Protein content of human liver sinusoidal endothelial cells (1 to 569 of 6835)

Liver sinusoidal endothelial cells line the liver's capillaries. They are fenestrated, lack a continuous basement membrane in vivo, and are highly active in scavenging and endocytosis. These cells were isolated from human liver and analysed by label-free mass spectrometry together with hepatocytes, Kupffer cells and stellate cells.

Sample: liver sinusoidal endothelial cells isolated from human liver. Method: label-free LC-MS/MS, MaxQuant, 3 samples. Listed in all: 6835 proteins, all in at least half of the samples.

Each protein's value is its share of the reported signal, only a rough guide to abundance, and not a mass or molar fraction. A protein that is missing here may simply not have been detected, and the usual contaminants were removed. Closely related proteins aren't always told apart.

| Gene | Share (%) |
| --- | --- |
| VIM | 2.7 |
| ACTG1 | 2.1 |
| MYH9 | 2 |
| AHNAK | 1.6 |
| TUBA1A/TUBA3E | 1.2 |
| ANXA2/ANXA2P2 | 1.2 |
| TUBB4B | 1 |
| FLNA | 0.93 |
| EEF1A1/EEF1A1P5 | 0.9 |
| H4C1 | 0.82 |
| PLEC | 0.78 |
| FLNB | 0.66 |
| H3-3A | 0.66 |
| GAPDH | 0.62 |
| HSP90AA1 | 0.61 |
| EEF2 | 0.58 |
| HSPA8 | 0.56 |
| HSPA5 | 0.53 |
| FASN | 0.51 |
| DYNC1H1 | 0.5 |
| PKM | 0.49 |
| HSP90B1 | 0.49 |
| CLTC | 0.48 |
| P4HB | 0.48 |
| ENO1 | 0.45 |
| H2AC18/H2AC20 | 0.45 |
| ANXA1 | 0.41 |
| FN1 | 0.41 |
| LMNA | 0.38 |
| PDIA3 | 0.37 |
| CALR | 0.36 |
| H2BC12/H2BC4/H2BC12L | 0.35 |
| HSPD1 | 0.35 |
| ACTN4 | 0.33 |
| SPTAN1 | 0.33 |
| ATP5F1B | 0.33 |
| SERPINH1 | 0.32 |
| TGM2 | 0.32 |
| GANAB | 0.31 |
| VCP | 0.31 |
| PRKDC | 0.3 |
| SPTBN1 | 0.3 |
| TLN1 | 0.29 |
| HNRNPA1/HNRNPA1L2 | 0.29 |
| MSN | 0.28 |
| CFL1 | 0.28 |
| YWHAE | 0.27 |
| ANXA5 | 0.27 |
| HNRNPA2B1 | 0.27 |
| HSP90AB1 | 0.26 |
| LGALS1 | 0.25 |
| HSPB1 | 0.25 |
| SLC25A6 | 0.25 |
| EIF4A1 | 0.25 |
| TUBB | 0.24 |
| ALDOA | 0.24 |
| RPS27A/UBB | 0.24 |
| HNRNPU | 0.23 |
| TKT | 0.23 |
| YWHAZ | 0.23 |
| LDHA | 0.23 |
| AKAP12 | 0.23 |
| RPL4 | 0.22 |
| IQGAP1 | 0.22 |
| HNRNPK | 0.22 |
| TXNDC5 | 0.21 |
| PPIB | 0.21 |
| RPS3 | 0.21 |
| FLNC | 0.21 |
| RPL3 | 0.21 |
| PRDX1 | 0.2 |
| CSE1L | 0.2 |
| NCL | 0.2 |
| CANX | 0.2 |
| RPS9 | 0.2 |
| RPS4X | 0.2 |
| PPIA | 0.19 |
| CAVIN1 | 0.19 |
| ACTA2 | 0.19 |
| PFN1 | 0.19 |
| HSPA9 | 0.19 |
| PDIA4 | 0.19 |
| RPS3A | 0.19 |
| HNRNPM | 0.18 |
| NES | 0.18 |
| RPL13 | 0.18 |
| RPN1 | 0.18 |
| CAV1 | 0.18 |
| RACK1 | 0.18 |
| SFPQ | 0.18 |
| MDH2 | 0.18 |
| PABPC1 | 0.17 |
| CKAP4 | 0.17 |
| GNAI2 | 0.17 |
| RPL7A | 0.17 |
| ACTN1 | 0.17 |
| EEF1G | 0.17 |
| ATP5F1A | 0.16 |
| G6PD | 0.16 |
| RPL18 | 0.16 |
| NME2 | 0.16 |
| RPL8 | 0.16 |
| COL6A3 | 0.16 |
| VWF | 0.16 |
| RPS2 | 0.16 |
| H1-4 | 0.15 |
| DHX9 | 0.15 |
| H1-5 | 0.15 |
| YBX1 | 0.15 |
| CAP1 | 0.15 |
| ACLY | 0.15 |
| RPLP0/RPLP0P6 | 0.15 |
| TUBB6 | 0.15 |
| RPS8 | 0.15 |
| HNRNPA3 | 0.15 |
| EIF3A | 0.14 |
| DYSF | 0.14 |
| XRCC5 | 0.14 |
| CYB5R3 | 0.14 |
| DPYSL2 | 0.14 |
| EHD2 | 0.14 |
| XRCC6 | 0.14 |
| RPS16 | 0.14 |
| PDIA6 | 0.14 |
| CCT3 | 0.14 |
| TPI1 | 0.14 |
| PGK1 | 0.14 |
| RRBP1 | 0.13 |
| CLIC1 | 0.13 |
| MYH10 | 0.13 |
| RPN2 | 0.13 |
| HNRNPH1 | 0.13 |
| RPS18 | 0.13 |
| TCP1 | 0.13 |
| ATP2A2 | 0.13 |
| CCT4 | 0.13 |
| MYO1C | 0.13 |
| MVP | 0.13 |
| ALDH1A1 | 0.13 |
| CCT8 | 0.13 |
| KPNB1 | 0.13 |
| RPS6 | 0.12 |
| PHB1 | 0.12 |
| ANPEP | 0.12 |
| VDAC1 | 0.12 |
| ATP1A1 | 0.12 |
| MYL12B | 0.12 |
| NPM1 | 0.12 |
| RPLP2 | 0.12 |
| RPS11 | 0.12 |
| RPSA | 0.12 |
| RPL15 | 0.12 |
| MYOF | 0.12 |
| VAT1 | 0.12 |
| COPA | 0.12 |
| RTN4 | 0.12 |
| LMNB1 | 0.12 |
| ANXA6 | 0.12 |
| CCT5 | 0.12 |
| RPL6 | 0.12 |
| S100A6 | 0.12 |
| CCT2 | 0.11 |
| LDHB | 0.11 |
| LRPPRC | 0.11 |
| RPS20 | 0.11 |
| GDI2 | 0.11 |
| VCL | 0.11 |
| KRT8 | 0.11 |
| VDAC2 | 0.11 |
| GPI | 0.11 |
| SYNCRIP | 0.11 |
| KRT18 | 0.11 |
| ILF3 | 0.11 |
| RAN | 0.11 |
| FSCN1 | 0.11 |
| UBA1 | 0.11 |
| SND1 | 0.1 |
| PHB2 | 0.1 |
| WDR1 | 0.1 |
| CCT6A | 0.1 |
| CTNNA1 | 0.1 |
| WARS1 | 0.1 |
| FTH1 | 0.1 |
| PRDX6 | 0.1 |
| ESYT1 | 0.1 |
| EEF1D | 0.1 |
| MARCKS | 0.1 |
| RPL7 | 0.1 |
| ITGB1 | 0.1 |
| MAP4 | 0.1 |
| HDLBP | 0.099 |
| GLUD1 | 0.099 |
| RPL23A | 0.098 |
| GOT2 | 0.098 |
| RPL10/RPL10L | 0.096 |
| RPL26 | 0.096 |
| RPL10A | 0.096 |
| COPB2 | 0.095 |
| PECAM1 | 0.095 |
| RAB11B | 0.094 |
| ILF2 | 0.094 |
| RAB1A | 0.094 |
| HADHA | 0.094 |
| PGAM1 | 0.092 |
| HNRNPL | 0.092 |
| CALM1 | 0.092 |
| RPS13 | 0.092 |
| TAGLN2 | 0.092 |
| ARPC2 | 0.092 |
| STOM | 0.091 |
| IFITM3 | 0.091 |
| COPG1 | 0.09 |
| RPL13A | 0.09 |
| VARS1 | 0.09 |
| CALU | 0.088 |
| PTBP1 | 0.088 |
| SERBP1 | 0.088 |
| MYL6 | 0.088 |
| HYOU1 | 0.087 |
| HNRNPC | 0.087 |
| HSPG2 | 0.087 |
| RPL11 | 0.087 |
| MAP1B | 0.087 |
| CCT7 | 0.085 |
| EPRS1 | 0.085 |
| MT-CO2 | 0.084 |
| MACF1 | 0.084 |
| S100A10 | 0.084 |
| COPB1 | 0.083 |
| RAB5C | 0.083 |
| PRPF8 | 0.083 |
| RPS7 | 0.082 |
| PRKCSH | 0.082 |
| PFKP | 0.082 |
| HSD17B4 | 0.082 |
| EIF4G1 | 0.082 |
| PLS3 | 0.081 |
| ACTR3 | 0.081 |
| SEC61A1 | 0.081 |
| GSTP1 | 0.08 |
| S100A11 | 0.08 |
| RPL14 | 0.08 |
| TPM3 | 0.08 |
| SLC25A3 | 0.079 |
| GCN1 | 0.079 |
| NAMPT | 0.078 |
| PRDX4 | 0.078 |
| MGST1 | 0.078 |
| RPS14 | 0.078 |
| HNRNPD | 0.078 |
| RPL5 | 0.078 |
| TXNRD1 | 0.077 |
| TPM4 | 0.076 |
| EIF2S3/EIF2S3B | 0.076 |
| SEPTIN2 | 0.076 |
| DDX5 | 0.076 |
| HK1 | 0.075 |
| HMGB1 | 0.075 |
| CAPNS1 | 0.075 |
| RPS5 | 0.075 |
| TUFM | 0.075 |
| RPS19 | 0.074 |
| CLIC4 | 0.074 |
| PSAP | 0.074 |
| CS | 0.073 |
| RPS12 | 0.072 |
| RPL30 | 0.072 |
| SNRNP200 | 0.072 |
| PDCD6IP | 0.072 |
| CTSD | 0.071 |
| STT3A | 0.071 |
| NQO1 | 0.07 |
| RPS17 | 0.07 |
| PA2G4 | 0.07 |
| APMAP | 0.07 |
| STIP1 | 0.07 |
| RPL19 | 0.069 |
| RPL18A | 0.069 |
| TALDO1 | 0.068 |
| RPL27 | 0.068 |
| DDOST | 0.068 |
| YWHAB | 0.068 |
| RASIP1 | 0.068 |
| PFKL | 0.068 |
| SET/SETSIP | 0.068 |
| AP2A1 | 0.067 |
| PDLIM1 | 0.067 |
| KCTD12 | 0.066 |
| SF3B1 | 0.066 |
| ACO2 | 0.066 |
| ARF1 | 0.066 |
| DDX39B | 0.065 |
| DDX21 | 0.065 |
| FABP4 | 0.065 |
| GSTO1 | 0.065 |
| CAVIN2 | 0.065 |
| RAB7A | 0.065 |
| EEA1 | 0.064 |
| DDB1 | 0.064 |
| CAPN2 | 0.064 |
| DDX3X/DDX3Y | 0.064 |
| PSME1 | 0.064 |
| TRIM28 | 0.064 |
| YWHAQ | 0.063 |
| SF3B3 | 0.063 |
| G3BP1 | 0.063 |
| AP2B1 | 0.063 |
| PSMD3 | 0.063 |
| MRC1 | 0.063 |
| EIF5A/EIF5AL1/EIF5A2 | 0.063 |
| RPL27A | 0.063 |
| RARS1 | 0.062 |
| MATR3 | 0.062 |
| STAB1 | 0.062 |
| PPP2R1A | 0.062 |
| KHDRBS1 | 0.062 |
| PCBP1 | 0.062 |
| FUS | 0.062 |
| CAND1 | 0.062 |
| GSN | 0.061 |
| IARS1 | 0.061 |
| RPL12 | 0.061 |
| PSMD2 | 0.061 |
| PSMA7 | 0.06 |
| SEPTIN9 | 0.06 |
| PGD | 0.06 |
| PSMD1 | 0.06 |
| VPS35 | 0.06 |
| MTHFD1 | 0.059 |
| KIF5B | 0.059 |
| SEPTIN7 | 0.059 |
| EIF3L | 0.059 |
| RPS25 | 0.059 |
| RPL9 | 0.059 |
| JUP | 0.058 |
| UCHL1 | 0.058 |
| CAPZB | 0.058 |
| RAB6A | 0.058 |
| DARS1 | 0.058 |
| SEC31A | 0.058 |
| RPL35A | 0.058 |
| RAP1B/RAP1BL | 0.058 |
| GNB1 | 0.058 |
| RPL29 | 0.057 |
| SLC25A5 | 0.057 |
| RPS23 | 0.057 |
| ARPC1B | 0.057 |
| PLOD1 | 0.057 |
| HSPE1-MOB4 | 0.057 |
| VDAC3 | 0.057 |
| TUBA1B | 0.057 |
| SRSF1 | 0.057 |
| ITGA5 | 0.057 |
| RPS10 | 0.056 |
| BCAP31 | 0.056 |
| HSPA1B/HSPA1A | 0.056 |
| RNH1 | 0.056 |
| UGGT1 | 0.056 |
| IFI16 | 0.055 |
| CTNND1 | 0.055 |
| RPS26/RPS26P11 | 0.055 |
| CAPN1 | 0.055 |
| HUWE1 | 0.055 |
| CTTN | 0.054 |
| SSB | 0.054 |
| PML | 0.054 |
| PARP1 | 0.054 |
| HNRNPH3 | 0.054 |
| LMNB2 | 0.054 |
| ACTR2 | 0.054 |
| HSPE1 | 0.053 |
| ARL6IP1 | 0.053 |
| NONO | 0.053 |
| RPL32 | 0.052 |
| QARS1 | 0.052 |
| EZR | 0.052 |
| B2M | 0.052 |
| TNPO1 | 0.051 |
| DDX17 | 0.051 |
| UGDH | 0.051 |
| KHSRP | 0.051 |
| CORO1C | 0.051 |
| RUVBL2 | 0.051 |
| SSR4 | 0.051 |
| XPO1 | 0.051 |
| HSPA4 | 0.051 |
| CYFIP1 | 0.05 |
| OGDH | 0.05 |
| RBMX | 0.05 |
| ATP5F1C | 0.05 |
| COL6A1 | 0.05 |
| RPS28 | 0.05 |
| MACROH2A1 | 0.05 |
| PCBP2 | 0.049 |
| CALD1 | 0.049 |
| DBN1 | 0.049 |
| H3-7 | 0.049 |
| ARF4 | 0.049 |
| LGALS3 | 0.049 |
| ARCN1 | 0.048 |
| IPO5 | 0.048 |
| TSPO | 0.048 |
| ZYX | 0.048 |
| COLGALT1 | 0.048 |
| DAD1 | 0.048 |
| ATL3 | 0.048 |
| PRMT1 | 0.048 |
| TARS1 | 0.047 |
| AHCY | 0.047 |
| TPR | 0.047 |
| RPL17 | 0.047 |
| EFTUD2 | 0.047 |
| HMGA1 | 0.047 |
| TPP1 | 0.047 |
| RPL28 | 0.047 |
| HNRNPF | 0.047 |
| SEPTIN11 | 0.046 |
| EHD4 | 0.046 |
| FKBP10 | 0.046 |
| PAPSS2 | 0.046 |
| PSMA2 | 0.046 |
| RPL31 | 0.045 |
| PSMA1 | 0.045 |
| RECQL | 0.045 |
| RPL23 | 0.045 |
| ARPC4 | 0.045 |
| PLOD3 | 0.045 |
| CNN3 | 0.045 |
| EIF3E | 0.045 |
| FERMT3 | 0.045 |
| LAMP1 | 0.045 |
| KTN1 | 0.045 |
| PSMD11 | 0.044 |
| EIF3C/EIF3CL | 0.044 |
| IDH2 | 0.044 |
| EIF4A3 | 0.044 |
| KRT7 | 0.044 |
| ARHGDIA | 0.044 |
| HNRNPUL2 | 0.044 |
| HNRNPR | 0.044 |
| IMPDH2 | 0.044 |
| SEC61B | 0.044 |
| MTCH2 | 0.044 |
| IMMT | 0.043 |
| MARS1 | 0.043 |
| HSPH1 | 0.043 |
| KARS1 | 0.043 |
| ATAD3A | 0.043 |
| PSMD6 | 0.043 |
| ELAVL1 | 0.043 |
| ACTR1A | 0.043 |
| ALDH18A1 | 0.042 |
| PSMA6 | 0.042 |
| FUBP1 | 0.042 |
| SRSF2 | 0.042 |
| RALA | 0.042 |
| MOGS | 0.042 |
| YWHAG | 0.042 |
| SNRNP70 | 0.042 |
| AARS1 | 0.042 |
| DDX1 | 0.042 |
| APEX1 | 0.042 |
| CAVIN3 | 0.041 |
| ACOT9 | 0.041 |
| EPHX1 | 0.041 |
| EIF3B | 0.041 |
| NT5E | 0.041 |
| PYGB | 0.041 |
| RPL21 | 0.041 |
| TPD52L2 | 0.041 |
| ITGA2 | 0.041 |
| RCN1 | 0.041 |
| CBR1 | 0.041 |
| CAD | 0.041 |
| PRDX3 | 0.041 |
| BZW1 | 0.041 |
| RPS15A | 0.041 |
| PSMB5 | 0.041 |
| UQCRC2 | 0.041 |
| TMED10 | 0.04 |
| UBR4 | 0.04 |
| COPE | 0.04 |
| TXN | 0.04 |
| PRDX5 | 0.04 |
| CYCS | 0.04 |
| H3C1 | 0.04 |
| VAPA | 0.04 |
| PPP1CA | 0.04 |
| CPNE3 | 0.039 |
| CNDP2 | 0.039 |
| LRRC59 | 0.039 |
| SNRPE | 0.039 |
| KRT19 | 0.039 |
| IKBIP | 0.039 |
| COX4I1 | 0.039 |
| PXDN | 0.039 |
| RAB14 | 0.039 |
| AP2M1 | 0.039 |
| PSMD12 | 0.039 |
| COTL1 | 0.039 |
| RHOA | 0.039 |
| HNRNPAB | 0.039 |
| CUL4B | 0.039 |
| TMPO | 0.039 |
| RPL22 | 0.038 |
| EHD1 | 0.038 |
| LMAN2 | 0.038 |
| YWHAH | 0.038 |
| DYNLL1 | 0.038 |
| RAD23B | 0.038 |
| PARK7 | 0.038 |
| CTNNB1 | 0.038 |
| NARS1 | 0.038 |
| ACSL3 | 0.038 |
| ALDH2 | 0.038 |
| ATP5PO | 0.038 |
| RBM14 | 0.037 |
| RPL24 | 0.037 |
| FAM120A | 0.037 |
| RPL36 | 0.037 |
| ACADVL | 0.037 |
| PTMA | 0.037 |
| HNRNPDL | 0.037 |
| GARS1 | 0.037 |
| DPYSL3 | 0.037 |
| SERPINB6 | 0.036 |
| ATIC | 0.036 |
| TPT1 | 0.036 |
| GLG1 | 0.036 |
| LARS1 | 0.036 |
| SRPRB | 0.036 |
| NDUFA4 | 0.036 |
| DNM2 | 0.036 |
| P3H1 | 0.035 |
| NACA | 0.035 |
| DCTN1 | 0.035 |
| GPX1 | 0.035 |
| MYBBP1A | 0.035 |
| PSMC5 | 0.035 |
| RUVBL1 | 0.035 |
| FABP5 | 0.035 |
| DHX15 | 0.035 |
| RPS27L | 0.035 |
| EIF2S1 | 0.035 |
| NUMA1 | 0.035 |
| FLOT2 | 0.035 |
| IPO7 | 0.035 |
| USP9X | 0.035 |
| NUDC | 0.035 |
| YARS1 | 0.035 |
| ASPH | 0.035 |
| U2AF2 | 0.035 |
| RAC2 | 0.035 |
| CSDE1 | 0.035 |
| SLC25A1 | 0.035 |
| MAPK1 | 0.035 |
| MCAM | 0.035 |
| HADHB | 0.034 |
| UPF1 | 0.034 |
| LAMC1 | 0.034 |
| TOP1 | 0.034 |
| FKBP5 | 0.034 |
| PSMD13 | 0.034 |
| RNF213 | 0.034 |
| SF3B2 | 0.034 |
| ETFB | 0.033 |
| DSTN | 0.033 |
| MDH1 | 0.033 |
| UGP2 | 0.033 |

Structural and motility proteins rank highest: vimentin, cytoplasmic actin, non-muscle myosin 9, AHNAK, tubulins and filamins, a pattern typical of adherent cells. Endothelial cells taken out of the liver, particularly after time in culture, can lose features of the sinusoidal phenotype, so the profile may not fully reflect cells in the intact organ.